# Saccharomyces cerevisiae ARK1 – Actin-regulating kinase 1

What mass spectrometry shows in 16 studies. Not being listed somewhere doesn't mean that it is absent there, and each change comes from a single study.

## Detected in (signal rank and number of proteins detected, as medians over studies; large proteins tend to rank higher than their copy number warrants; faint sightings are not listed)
  cultured cells	rank 2400 of 3600 (9 studies, middle half 2300 to 2400)

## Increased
  tunicamycin (4 h) vs untreated, in wild-type Saccharomyces cerevisiae cells grown in SCD medium: quantified only in WT tunicamycin 4 h (n=4)
  tunicamycin (4 h) vs untreated, in rpn4 deletion cells, in wild-type Saccharomyces cerevisiae cells grown in SCD medium: 5× (n=4)
  42 °C for 60 min vs 25 °C, Hsf1-depleted Msn2/4-deleted cells, in Saccharomyces cerevisiae cells: quantified only in Mutant pellet 42C (n=3)
  prior heat shock vs no heat shock, 1 h glucose starvation, in haploid Saccharomyces cerevisiae cells grown in SCD medium: 1.7× (n=4)

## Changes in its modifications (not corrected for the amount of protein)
  S478 phosphorylation (P53974): starvation vs exponential growth, in Saccharomyces cerevisiae BY4741 cells: 3.2× higher (n=2)
  S481 phosphorylation (P53974): nitrogen starvation vs exponential growth, wild type, in Saccharomyces cerevisiae wild-type cells grown in synthetic dextrose complete medium: 1.7× lower (n=6)
  S522 phosphorylation (P53974): 8 days of starvation vs exponential growth, both untreated, in Saccharomyces cerevisiae cells grown in SD medium: quantified only in day 8 untreated (n=3)
  S535 phosphorylation (P53974): starvation vs exponential growth, in Saccharomyces cerevisiae BY4741 cells: 17× higher (n=2)
  S568 phosphorylation (P53974): nitrogen starvation vs exponential growth, wild type, in Saccharomyces cerevisiae wild-type cells grown in synthetic dextrose complete medium: 1.8× higher (n=6)
  S569 phosphorylation (P53974): 8 days of starvation vs exponential growth, both untreated, in Saccharomyces cerevisiae cells grown in SD medium: quantified only in day 8 untreated (n=3)
  S569 phosphorylation (P53974): nitrogen starvation vs exponential growth, wild type, in Saccharomyces cerevisiae wild-type cells grown in synthetic dextrose complete medium: 1.8× higher (n=6)
  T509 phosphorylation (P53974): rapamycin for 1 h vs untreated, in npr1 deletion cells, in Saccharomyces cerevisiae cells grown in synthetic dextrose complete medium: 2.3× higher (n=3)
  T509 phosphorylation (P53974): nitrogen starvation vs exponential growth, wild type, in Saccharomyces cerevisiae wild-type cells grown in synthetic dextrose complete medium: 2.5× lower (n=6)